## Mycobacterium tuberculosis Rv1996, Universal stress protein Rv1996 [P9WLP1]

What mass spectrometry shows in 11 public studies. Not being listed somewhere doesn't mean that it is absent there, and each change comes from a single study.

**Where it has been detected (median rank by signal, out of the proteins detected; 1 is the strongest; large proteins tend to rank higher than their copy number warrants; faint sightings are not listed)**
cultured cells — #150 of 2000 (11 studies, middle half 120 to 480)

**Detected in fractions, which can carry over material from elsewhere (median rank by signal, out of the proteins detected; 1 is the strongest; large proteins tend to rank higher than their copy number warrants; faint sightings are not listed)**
cultured cells, culture medium — #51 of 780 (1 study)

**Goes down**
corramycin (0.125x MIC, 5 d) vs DMSO — Mycobacterium tuberculosis H37Ra cells grown in 7H9 medium with OADC — 4x (n=4)
acid stress pH 4.5 vs pH 6.5 — cell lysate of Mycobacterium tuberculosis clinical isolate S169 cultures — 8.3x (n=3)
streptomycin and telaprevir vs streptomycin alone — culture supernatant of Mycobacterium tuberculosis — 2.5x (n=3)